== Protein content of proliferating human hTERT RPE-1 retinal pigment epithelial cells (rows 1–273 of 3834) ==

hTERT RPE-1 is a human retinal pigment epithelial cell line immortalized with telomerase, widely used as a non-cancerous model of normal cell behaviour. These cells were grown in SILAC medium without irradiation and served as the dividing reference for a study of radiation-induced senescence. Whole-cell lysates were digested and fractionated before mass spectrometry.

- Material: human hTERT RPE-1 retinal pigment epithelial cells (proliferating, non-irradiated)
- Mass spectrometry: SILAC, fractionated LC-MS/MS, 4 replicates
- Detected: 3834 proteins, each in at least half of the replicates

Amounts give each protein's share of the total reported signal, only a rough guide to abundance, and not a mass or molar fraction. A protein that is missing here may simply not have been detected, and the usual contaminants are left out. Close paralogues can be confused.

rank	gene_name	abundance (ppm)	found_in
1	VIM	94000	4/4
2	ACTG1	58000	4/4
3	GAPDH	57000	4/4
4	ENO1	27000	4/4
5	ANXA2/ANXA2P2	27000	4/4
6	EEF1A1/EEF1A1P5	25000	4/4
7	TPI1	23000	4/4
8	PKM	21000	4/4
9	LGALS1	18000	4/4
10	MYH9	16000	4/4
11	TUBA1B	15000	4/4
12	HSP90AB1	14000	4/4
13	FLNA	14000	4/4
14	H2BC4/H2BC12L/H2BC12/…	13000	4/4
15	CFL1	12000	4/4
16	TUBB4B	11000	4/4
17	LDHA	10000	4/4
18	HSPA8	9700	4/4
19	EEF2	8300	4/4
20	ACTN4	8000	4/4
21	H2AZ2/H2AZ1	7900	4/4
22	ALDOA	7500	4/4
23	KRT18	6200	4/4
24	VCL	6000	4/4
25	PFN1	5600	4/4
26	LDHB	5400	4/4
27	HSPA5	5200	4/4
28	PPIA	5200	4/4
29	ANXA1	5000	4/4
30	PGAM1	4900	4/4
31	YWHAZ	4800	4/4
32	HSPD1	4800	4/4
33	KRT8	4600	4/4
34	UCHL1	4400	4/4
35	EEF1D	4300	4/4
36	LMNA	4200	4/4
37	ANXA5	4000	4/4
38	AHNAK	3900	4/4
39	MYL6	3900	4/4
40	TUBB	3900	4/4
41	H3-7	3800	4/4
42	VCP	3600	4/4
43	RPS27A	3500	4/4
44	FLNC	3500	4/4
45	TGM2	3300	4/4
46	CLTC	3200	4/4
47	HSP90B1	3000	4/4
48	PRDX1	2900	4/4
49	CALR	2900	4/4
50	RPS3	2800	4/4
51	HSP90AA1	2700	4/4
52	NME2	2700	4/4
53	TLN1	2700	4/4
54	TXN	2700	4/4
55	TPM1	2700	4/4
56	PGK1	2500	4/4
57	ACTN1	2500	4/4
58	CLIC1	2400	4/4
59	RPLP2	2300	4/4
60	YWHAE	2300	4/4
61	HNRNPA2B1	2300	4/4
62	GSTP1	2200	4/4
63	PLEC	2200	4/4
64	CALM3/CALM2/CALM1	2200	4/4
65	MACF1	2200	4/4
66	NCL	2200	4/4
67	EIF4A1	2000	4/4
68	DYNC1H1	2000	4/4
69	H4C1	1900	4/4
70	FLNB	1900	4/4
71	RPS2	1900	4/4
72	TAGLN2	1900	4/4
73	NPM1	1800	4/4
74	RTN4	1800	4/4
75	SPTAN1	1800	4/4
76	HNRNPK	1800	4/4
77	CAP1	1700	4/4
78	PDIA3	1700	4/4
79	SPTBN1	1700	4/4
80	WDR1	1700	4/4
81	RPLP1	1700	4/4
82	GDI2	1700	4/4
83	RPS20	1600	4/4
84	PRKDC	1600	4/4
85	P4HB	1600	4/4
86	UBA1	1600	4/4
87	MSN	1600	4/4
88	RAN	1500	4/4
89	RPSA	1500	4/4
90	MYOF	1500	4/4
91	PSAP	1500	4/4
92	PRDX6	1500	4/4
93	PPIB	1400	4/4
94	RACK1	1400	4/4
95	RPL3	1400	4/4
96	HSPB1	1300	4/4
97	CAPN2	1300	4/4
98	YWHAB	1300	4/4
99	SLC25A6	1300	4/4
100	YWHAQ	1300	4/4
101	TKT	1300	4/4
102	HNRNPH1	1300	4/4
103	FN1	1300	4/4
104	EEF1G	1200	4/4
105	PLS3	1200	4/4
106	CAND1	1200	4/4
107	IQGAP1	1200	4/4
108	ITGB1	1200	4/4
109	ACTR3	1100	4/4
110	FASN	1100	4/4
111	DPYSL2	1100	4/4
112	CTSD	1100	4/4
113	TCAF1	1000	4/4
114	RPS3A	1000	4/4
115	HNRNPA1/HNRNPA1L3	1000	4/4
116	ATP5F1A	1000	4/4
117	PRKCSH	1000	4/4
118	TPM4	1000	4/4
119	CCT2	1000	4/4
120	CKAP4	1000	4/4
121	RPS19	970	4/4
122	THBS1	950	4/4
123	RPL27A	950	4/4
124	CLIC4	950	4/4
125	RPLP0	950	4/4
126	UGDH	940	4/4
127	PEBP1	940	4/4
128	CD59	930	4/4
129	PRDX2	900	4/4
130	RPS11	880	4/4
131	MAP1B	870	4/4
132	RPL12	870	4/4
133	VDAC1	860	4/4
134	CCT8	860	4/4
135	RPL13A/RPL13AP3	850	4/4
136	TXNRD1	850	4/4
137	SERPINB2	850	4/4
138	SOD1	830	4/4
139	DHX9	830	4/4
140	PABPC1	810	4/4
141	PDLIM5	810	4/4
142	CALU	810	4/4
143	PPA1	800	4/4
144	EPRS1	800	4/4
145	CCT5	790	4/4
146	RPL23	780	4/4
147	VDAC2	780	4/4
148	HNRNPD	770	4/4
149	IPO5	770	4/4
150	RPL24	760	4/4
151	RPS4X/RPS4Y2	750	4/4
152	DDX39B	750	4/4
153	RPS18	750	4/4
154	RPL8	740	4/4
155	DDX5	740	4/4
156	CAPZA2	740	4/4
157	MGST1	730	4/4
158	FSCN1	720	4/4
159	CCT4	710	4/4
160	HNRNPU	700	4/4
161	EIF5A/EIF5AL1	700	4/4
162	G6PD	690	4/4
163	PHGDH	690	4/4
164	COPA	690	4/4
165	RPS27L/RPS27	690	4/4
166	RRBP1	680	4/4
167	RPS8	680	4/4
168	TPT1	680	4/4
169	MAP4	680	4/4
170	RNH1	680	4/4
171	PCNA	670	4/4
172	EEF1B2	670	4/4
173	TUBA1A/TUBA3D/TUBA3C/…	670	4/4
174	PCBP1	660	4/4
175	DSTN	660	4/4
176	TCP1	650	4/4
177	DBN1	650	4/4
178	RAC1/RAC2/RAC3	650	4/4
179	PPP1CB	650	4/4
180	STIP1	640	4/4
181	HSPA4	630	4/4
182	ANXA6	630	4/4
183	RPL11	630	4/4
184	RPS5	630	4/4
185	SND1	630	4/4
186	RPL6	620	4/4
187	TPM3	620	4/4
188	EIF2S3/EIF2S3B	610	4/4
189	SYNCRIP	610	4/4
190	YWHAG	610	4/4
191	TAGLN	610	4/4
192	LRRC59	610	4/4
193	HSPH1	600	4/4
194	EZR	600	4/4
195	H1-4/H1-2/H1-3/…	590	3/4
196	AKAP12	590	4/4
197	RPS16	580	4/4
198	CTNNA1	580	4/4
199	CCT7	570	4/4
200	CTTN	570	4/4
201	MDH1	570	4/4
202	RPL21	560	4/4
203	HMGB1/HMGB1P1	560	4/4
204	ATL2	540	4/4
205	RPL4	540	4/4
206	PTGES3	540	4/4
207	ZYX	530	4/4
208	TUBB8/TUBB8B	530	4/4
209	H2AC14/H2AC12/H2AJ/…	520	4/4
210	S100A6	520	4/4
211	RPL34	520	4/4
212	CANX	520	4/4
213	CD44	520	4/4
214	CNN3	510	4/4
215	RPL31	510	4/4
216	GANAB	510	4/4
217	RPS17	510	4/4
218	PTBP1	500	4/4
219	EXOC7	500	4/4
220	KIF5B	500	4/4
221	ADH5	500	4/4
222	STMN1	500	4/4
223	LMNB1	490	4/4
224	XRCC6	490	4/4
225	PDIA4	490	4/4
226	TALDO1	490	4/4
227	HDLBP	480	4/4
228	PDCD6IP	480	4/4
229	ACLY	480	4/4
230	TRIO	480	4/4
231	DDX3X	480	4/4
232	PARK7	480	4/4
233	PDIA6	480	4/4
234	ATP5F1B	480	4/4
235	CREBBP	480	4/4
236	TUFM	480	4/4
237	COPB2	470	4/4
238	CORO1C	470	4/4
239	SET	460	4/4
240	SERPINH1	460	4/4
241	EIF3M	450	4/4
242	VDAC3	450	4/4
243	EIF4H	450	4/4
244	HSPA9	450	4/4
245	EIF4G1	450	4/4
246	LRPPRC	450	4/4
247	RANGAP1	450	4/4
248	RPS9	450	4/4
249	LMO7	440	4/4
250	UAP1	440	4/4
251	HYOU1	440	4/4
252	CS	440	4/4
253	MDH2	440	4/4
254	CCT3	440	4/4
255	RPL14	430	4/4
256	VARS1	420	4/4
257	RPL22	420	4/4
258	CDC42	420	4/4
259	MT1H/MT1G/MT1A/…	420	4/4
260	RPS12	410	4/4
261	RAB1B	410	4/4
262	ATIC	410	4/4
263	HSPA1B/HSPA1A	410	4/4
264	RPN2	410	4/4
265	ITGA3	410	4/4
266	NAP1L1	410	4/4
267	XRCC5	410	4/4
268	ATP1A1	390	4/4
269	HNRNPA0	390	4/4
270	MVP	390	4/4
271	HK1	390	4/4
272	NT5E	380	4/4
273	RPL28	380	4/4

Vimentin heads the list, followed by cytoplasmic actin and glycolytic enzymes such as GAPDH, enolase, triosephosphate isomerase and pyruvate kinase. The simple epithelial keratins 8 and 18 are also well represented, in line with the line's epithelial origin.